**Arabidopsis thaliana Glycosyltransferase-like KOBITO 1 (ELD1) [Q9C9Z9]**

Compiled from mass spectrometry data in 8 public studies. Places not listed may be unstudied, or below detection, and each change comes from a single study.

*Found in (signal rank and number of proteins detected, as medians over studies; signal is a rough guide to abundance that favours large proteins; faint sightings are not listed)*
* root | #3000 of 6600 (3 studies, 2600 to 4900)
* whole plant | #6700 of 10000 (1 study)

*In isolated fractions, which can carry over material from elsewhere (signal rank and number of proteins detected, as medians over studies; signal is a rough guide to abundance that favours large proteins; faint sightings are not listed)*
* leaf, membranes | #380 of 1500 (1 study)

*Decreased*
* imbibed (48 h) vs after-ripened seeds, monosomal fraction [seeds of Arabidopsis thaliana accession Cvi-0]: 9.4-fold (n=3)
* Cvi-0 vs Col-0, imbibed seeds, monosomal fraction [seeds of Arabidopsis thaliana accession Cvi-0 vs seeds of Arabidopsis thaliana accession Col-0]: 4.6-fold (n=3)
* proUBQ10::sfGFP-MfnG (OMY-producing) vs wild type [shoots of 14-day-old Arabidopsis thaliana seedlings grown on MS Gelzan plates]: 2.3-fold (n=3)

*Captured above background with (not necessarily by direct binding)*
* CASP1-TurboID vs cytosolic TurboID [streptavidin pull-downs from roots of Arabidopsis thaliana seedlings fed biotin]: quantified only in CASP1-TurboID (n=3)
* CASP1-TurboID vs plasma membrane TurboID (SYP122) [streptavidin pull-downs from roots of Arabidopsis thaliana seedlings fed biotin]: 29-fold (n=3)
* GFP-FREE1 pull-down vs GFP alone [anti-GFP pull-downs from Arabidopsis thaliana seedlings]: quantified only in GFP-FREE1 (n=3)